Complexin-4 (Cplx4), Mus musculus

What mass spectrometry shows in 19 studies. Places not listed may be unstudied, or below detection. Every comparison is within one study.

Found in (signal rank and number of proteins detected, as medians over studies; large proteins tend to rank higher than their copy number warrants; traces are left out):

  rod photoreceptors: #130 of 1100 (1 study)
  retina: #400 of 3000 (16 studies, middle half 180 to 780)
  neural retina: #710 of 6200 (2 studies, 660 to 760)
  cone photoreceptors: #400 of 1100 (1 study)

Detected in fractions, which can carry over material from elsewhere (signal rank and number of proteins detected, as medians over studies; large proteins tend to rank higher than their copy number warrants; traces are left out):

  retina photoreceptor segments, photoreceptor segments: #440 of 3000 (1 study)
  retina outer nuclear layer, outer nuclear layer: #540 of 3200 (1 study)

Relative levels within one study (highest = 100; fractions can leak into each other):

  rod photoreceptors 100, retina 32, cone photoreceptors 28

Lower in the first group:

  rd10 retinal degeneration vs wild type [retinas of young adult C57BL/6J mice raised in the dark until P28 then in cyclic light]: 3.8× (n=6)
  Oat knockout vs heterozygous [retina of Oat mutant mouse line]: 1.7× (n=4)